Small molecules in mouse CD8 CAR-T cells recovered from leukemia-bearing mice (positive-ion LC-MS)

Wild-type mouse CD8 CAR-T cells were expanded with IL-2 and injected into irradiated mice bearing E2a B-cell leukemia, then recovered from the bone marrow. They serve as controls for cells lacking MCJ (DnaJC15), a mitochondrial protein that acts as a brake on Complex I of the respiratory chain. Positive ion mode LC-MS mainly captures amino acids, amines, nucleosides and acylcarnitines.

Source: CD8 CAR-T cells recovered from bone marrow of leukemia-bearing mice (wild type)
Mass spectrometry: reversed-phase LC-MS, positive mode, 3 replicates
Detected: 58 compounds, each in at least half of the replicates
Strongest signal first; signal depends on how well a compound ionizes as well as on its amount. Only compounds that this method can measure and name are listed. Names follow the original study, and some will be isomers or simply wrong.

| Rank | Compound |
| --- | --- |
| 1 | Leucine or Isoleucine |
| 2 | N-Acetylcitrulline |
| 3 | Choline |
| 4 | 5-Oxoproline |
| 5 | Tyrosine |
| 6 | Glutamine |
| 7 | Methionine |
| 8 | Phenylalanine |
| 9 | Proline |
| 10 | Arginine |
| 11 | Creatine |
| 12 | Carnitine |
| 13 | CAR 2:0 |
| 14 | Valine |
| 15 | Glutamic acid |
| 16 | Tryptophan |
| 17 | Creatinine |
| 18 | Nicotinamide |
| 19 | CAR 18:0 |
| 20 | Indole-3-acetic acid |
| 21 | 6-Hydroxykynurenic acid |
| 22 | Aspartic acid |
| 23 | Taurine |
| 24 | Alanine |
| 25 | CAR 20:0 |
| 26 | Uric acid |
| 27 | Adenosine |
| 28 | Lysine |
| 29 | Threonine |
| 30 | Asparagine |
| 31 | Pantothenol |
| 32 | Sphingosine |
| 33 | Histidine |
| 34 | Serine |
| 35 | CAR 3:0 |
| 36 | CAR 20:4 |
| 37 | AMP |
| 38 | Hypoxanthine |
| 39 | Guanine |
| 40 | Phosphoethanolamine |
| 41 | Indole-3-acetaldehyde |
| 42 | S-Glutathionylcysteine |
| 43 | Anthranilic acid |
| 44 | CAR 4:0;OH |
| 45 | CAR 14:0 |
| 46 | Citrulline |
| 47 | gamma-Glutamylcysteine |
| 48 | Ornithine |
| 49 | 2-Oxoadipic acid |
| 50 | Acetylcholine |
| 51 | CAR 4:0 |
| 52 | gamma-Oxalocrotonic acid |
| 53 | Guanidoacetic acid |
| 54 | CAR 6:0 |
| 55 | CMP |
| 56 | Kynurenine |
| 57 | CAR 4:0;DC |
| 58 | N-Formylkynurenine |

Free amino acids dominate, with leucine/isoleucine the strongest signal, followed by N-acetylcitrulline, choline and 5-oxoproline. Carnitine and acetylcarnitine are the most prominent of the carnitine species, with longer acylcarnitines lower. Cells isolated from bone marrow may include some host cells.